Pseudomonas putida PP_1487, Tellurite resistance TerB family protein

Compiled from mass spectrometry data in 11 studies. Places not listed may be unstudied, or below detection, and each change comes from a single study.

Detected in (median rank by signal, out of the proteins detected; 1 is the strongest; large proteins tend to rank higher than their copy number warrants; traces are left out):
  cultured cells: no. 930 of 2100 (9 studies, middle half 800 to 1200)

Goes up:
  engineered Pseudomonas putida KT2440 strain 2162 cells; gacA deletion vs parent strain: 2.5x (n=4)
  engineered Pseudomonas putida KT2440 strain grown in M9 minimal medium; L-malate added to D-alanine vs D-alanine alone: 3x (n=3)
  Pseudomonas putida KT2440 strain HGL0496 cultured in M9 glucose medium; isoprenol vs no isoprenol: 1.6x (n=3)
  Pseudomonas putida KT2440 strain HGL0500 cultured in M9 glucose medium; isoprenol vs no isoprenol: 1.6x (n=3)
  Pseudomonas putida KT2440 wild-type strain cultures; acetate vs glucose as carbon source: 31x (n=3)
  Pseudomonas putida KT2440 wild-type strain cultures; glucose with acetate vs glucose alone: 16x (n=3)
  Pseudomonas putida KT2440 engineered strain 2595; 48 h vs 8 h in deepwell plates: 2.6x (n=3)
  rhamnolipid-producing Pseudomonas putida JAG1 (KT2440 derivative) cells grown in M9 mineral medium; acetate vs glucose as sole carbon source: 1.8x (n=5)

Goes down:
  engineered Pseudomonas putida KT2440 strain grown in M9 minimal medium; p-coumarate added to D-alanine and L-malate vs D-alanine and L-malate alone: 2.4x (n=3)
  Pseudomonas putida KT2440 CRISPRi strains engineered for isoprenol production; CRISPRi PP_0368+PP_0812+PP_0814 vs control strain: 2.8x (n=3)
  Pseudomonas putida KT2440 cells; 50 uM PQQ vs DMSO, start-phase culture: 2.1x (n=4)
  genome-reduced Pseudomonas putida KT2440 SEM1.4 cells grown on acetate minimal medium; gacA E197K and fabB L77P double mutant vs parental strain, both grown in 100 mM acetate: 2.3x (n=4)